**Zranb2 (Zinc finger Ran-binding domain-containing protein 2) in Mus musculus (entries 1 to 153 of 306)**

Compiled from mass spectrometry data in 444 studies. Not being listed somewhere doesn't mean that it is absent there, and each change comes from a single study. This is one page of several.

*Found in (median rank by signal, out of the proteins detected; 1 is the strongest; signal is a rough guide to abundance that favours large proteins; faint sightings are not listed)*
induced regulatory T cells — #720 of 3800 (1 study)
naive CD4+ T cells — #780 of 3800 (3 studies, 670 to 2000)
podocytes — #1100 of 7400 (1 study)
marginal zone B cells — #920 of 4900 (1 study)
splenic marginal zone B cells — #920 of 4900 (1 study)
mIMCD-3 cells — #980 of 5100 (2 studies, 700 to 1300)
mast cells — #1100 of 6600 (1 study)
lymph node T cells — #1200 of 7000 (1 study)
CGR8 cells — #1200 of 6000 (1 study)
activated CD4+ T cells — #1000 of 4600 (2 studies, 980 to 1100)
MEF cells — #1200 of 5100 (1 study)
olfactory bulb — #1200 of 5200 (2 studies, 780 to 1500)
cancer-associated fibroblasts — #1200 of 5500 (1 study)
forebrain excitatory neurons — #1100 of 4700 (1 study)
ovary — #1400 of 6900 (2 studies, 1100 to 1600)
anterior presomitic mesoderm — #1500 of 7500 (1 study)
naive CD8+ T cells — #1200 of 4700 (2 studies, 880 to 1400)
somites — #1500 of 7500 (1 study)
T cells — #1400 of 6100 (3 studies, 1400 to 1700)
femur — #1400 of 6200 (1 study)
posterior presomitic mesoderm — #1500 of 7400 (1 study)
skin fibroblasts — #1300 of 5400 (1 study)
cortical projection neurons — #680 of 1400 (1 study)
Hoxb8-FL cells — #930 of 2600 (1 study)
neocortex — #1300 of 5100 (1 study)
CD4+ T cells — #1400 of 6100 (9 studies, middle half 1300 to 1700)
N9 microglia — #1500 of 6300 (1 study)
pluripotent stem cells — #1500 of 7000 (1 study)
IMG microglial cells — #1600 of 7700 (2 studies, 1300 to 2000)
preCFU-E bone marrow progenitors — #1200 of 4400 (1 study)
preMegE bone marrow progenitors — #1200 of 4200 (1 study)
activated splenocytes — #1400 of 5000 (1 study)
pancreatic epithelial cells — #1400 of 5400 (1 study)
tenocytes — #1500 of 6200 (1 study)
intestine — #1700 of 7600 (3 studies, 510 to 2000)
midbrain — #1400 of 5100 (1 study)
natural killer cells — #1400 of 4600 (1 study)
embryo head — #1700 of 7400 (1 study)
Th2 cells — #1800 of 7200 (2 studies, 1600 to 1900)
leukemia stem cells — #1600 of 6100 (2 studies, 1400 to 1900)
J774A.1 cells — #1600 of 5900 (1 study)
thymus — #1900 of 7800 (3 studies, 1600 to 4700)
CD8+ T cells — #1700 of 6600 (13 studies, middle half 1500 to 2100)
mammary tumor cells — #1200 of 2800 (2 studies, 820 to 1500)
inhibitory forebrain neurons — #1400 of 3800 (1 study)
forearm bone — #1800 of 6400 (1 study)
NSC-34 cells — #1800 of 6300 (1 study)
RAW264.7 cells — #1600 of 5100 (4 studies, 1400 to 2600)
pancreatic cancer organoids — #1600 of 5100 (1 study)
pancreatic cancer cells — #1900 of 7100 (1 study)
spleen B cells — #1800 of 5900 (2 studies, 1700 to 1800)
bone marrow inflammatory monocytes — #1900 of 6700 (1 study)
Ba/F3 cells — #1700 of 5300 (2 studies, 1200 to 2200)
retina — #1600 of 4500 (12 studies, middle half 1400 to 2600)
lung adenocarcinoma cells — #1700 of 5500 (1 study)
BMA3.1A7 cells — #1700 of 5500 (1 study)
muscle stem cells — #1800 of 5900 (2 studies, 1700 to 1900)
tail tendon — #1100 of 2300 (1 study)
B16 cells — #1800 of 5600 (1 study)
pelvis — #1900 of 6100 (1 study)
embryonic fibroblasts — #1900 of 5900 (22 studies, middle half 1600 to 2400)
NIH-3T3 cells — #1700 of 4600 (8 studies, middle half 1500 to 2200)
cortical GFP-negative cells — #1700 of 4700 (1 study)
thalamus — #2300 of 8800 (1 study)
cerebellum — #1900 of 5700 (8 studies, middle half 1500 to 2200)
blood progenitor cells — #2300 of 8300 (1 study)
spinal cord neural stem cells — #1800 of 5400 (1 study)
cortical astrocytes — #2000 of 6500 (1 study)
E0771 cells — #2000 of 6000 (1 study)
round spermatids — #2000 of 6100 (2 studies, 1900 to 2000)
hepatoma cells — #2400 of 8600 (1 study)
testis — #2200 of 7200 (5 studies, 1300 to 2300)
immortalized bone marrow-derived macrophages — #1600 of 3900 (4 studies, 1400 to 1900)
small cell lung cancer cells — #2000 of 5700 (1 study)
colon epithelium (Mus musculus with Citrobacter rodentium) — #2100 of 6300 (1 study)
spleen T cells — #1500 of 3300 (1 study)
spinal cord stem cell cultures — #1800 of 4900 (1 study)
cortical neurons — #1900 of 5500 (7 studies, 660 to 2800)
C2C12 myoblasts — #1100 of 1700 (1 study)
B cells — #2100 of 6000 (3 studies, 1200 to 2800)
cardiac outflow tract — #2100 of 6200 (1 study)
microglia — #2100 of 6100 (8 studies, middle half 1500 to 3300)
LLC cells — #2000 of 5500 (1 study)
splenic CD4+ T cells — #1100 of 1700 (1 study)
BV-2 cells — #2100 of 6100 (4 studies, 1200 to 2900)
bEnd.3 cells — #2000 of 5600 (1 study)
lung tumor — #1900 of 5000 (2 studies, 1000 to 2900)
skeletal muscle — #2200 of 6500 (3 studies, 2100 to 4900)
embryonic stem cells — #2000 of 5000 (23 studies, middle half 1700 to 2300)
C2C12 myotubes — #2000 of 5400 (2 studies, 1000 to 3100)
primary hepatocytes — #2000 of 4900 (2 studies, 1700 to 2200)
dentate gyrus — #1900 of 4700 (1 study)
MPC3 cells — #1400 of 2500 (1 study)
lineage-negative bone marrow cells — #1800 of 4000 (1 study)
sublingual gland — #1800 of 3900 (1 study)
thoracic aorta — #2600 of 7900 (1 study)
γδT17 cells — #2300 of 6100 (1 study)
lens — #1600 of 3100 (2 studies, 1300 to 1900)
head — #2200 of 5800 (1 study)
neural stem cells — #1800 of 4000 (3 studies, 1000 to 2700)
primary myoblasts — #2300 of 6000 (1 study)
gastruloids — #2100 of 5000 (1 study)
embryonic cerebral cortex — #2300 of 6200 (2 studies, 1700 to 3000)
hepatocytes — #2200 of 5300 (4 studies, 990 to 4100)
AML12 cells — #2300 of 5800 (2 studies, 2100 to 2500)
nucleus pulposus — #2000 of 4300 (1 study)
lung fibroblasts — #2600 of 7100 (1 study)
spermatogonia — #2400 of 5900 (2 studies, 1700 to 3000)
spleen — #2500 of 6800 (10 studies, middle half 1800 to 3000)
forebrain — #2700 of 7600 (1 study)
cytotoxic T cells — #2500 of 6600 (5 studies, 2000 to 2900)
Hepa 1-6 cells — #2400 of 6100 (2 studies, 2000 to 2900)
Paneth cells — #2100 of 4600 (1 study)
morula — #2100 of 4300 (2 studies, 1800 to 2400)
MutuDC cells — #2500 of 6400 (1 study)
bone marrow pro/pre-B cells — #2100 of 4200 (1 study)
cultured microglia — #2700 of 7000 (1 study)
kidney medullary cells — #2100 of 4200 (1 study)
alveolar type 2 cells — #2000 of 3700 (1 study)
jejunum — #2700 of 6700 (2 studies, 2000 to 3300)
Paneth cells (Mus musculus with Salmonella enterica) — #2200 of 4600 (1 study)
GT1-7 cells — #2000 of 3700 (1 study)
cerebral cortex — #2700 of 6700 (8 studies, middle half 2000 to 2800)
B16-F10 cells — #2800 of 7400 (1 study)
hippocampus — #2600 of 6500 (13 studies, middle half 2000 to 3400)
lung neutrophils — #2000 of 3800 (1 study)
dentate gyrus granule cell layer — #2000 of 3700 (1 study)
liver sinusoidal endothelial cells — #2700 of 6500 (1 study)
brain — #2500 of 5800 (27 studies, middle half 2200 to 3300)
spinal cord — #2500 of 5400 (2 studies, 1700 to 3200)
NCU10K cells — #2000 of 3600 (1 study)
peritoneal macrophages — #2800 of 6800 (1 study)
pancreas — #3000 of 7900 (1 study)
primary neurons — #3300 of 9200 (1 study)
Th17 cells — #2300 of 4600 (2 studies, 2000 to 2600)
ML-1 cells — #2800 of 7000 (1 study)
striatum — #2700 of 6100 (6 studies, 1200 to 4100)
immortalized macrophages — #2000 of 3400 (2 studies, 780 to 3200)
stomach — #3100 of 8000 (2 studies, 2400 to 3700)
activated B cells — #3000 of 7800 (2 studies, 1900 to 4200)
Pfa1 embryonic fibroblasts — #1800 of 2800 (1 study)
neuroblastoma tumor — #3100 of 8200 (2 studies, 2500 to 3800)
Neuro-2a cells — #2900 of 6900 (3 studies, 2100 to 3300)
colon epithelial cells — #2900 of 6800 (3 studies, 2400 to 3100)
embryo — #2600 of 5400 (2 studies, 2000 to 3100)
oocytes — #2100 of 3700 (3 studies, 1700 to 2200)
lung — #2800 of 6300 (12 studies, middle half 2300 to 3600)
submandibular gland — #2200 of 3900 (1 study)
kidney — #2900 of 6200 (12 studies, middle half 2400 to 3700)
CLU177 cells — #2300 of 4100 (1 study)
pancreatic islets — #3100 of 7200 (4 studies, 1300 to 5900)
MH22a cells — #2900 of 6300 (1 study)
hippocampal CA pyramidal cell layer — #2300 of 3800 (1 study)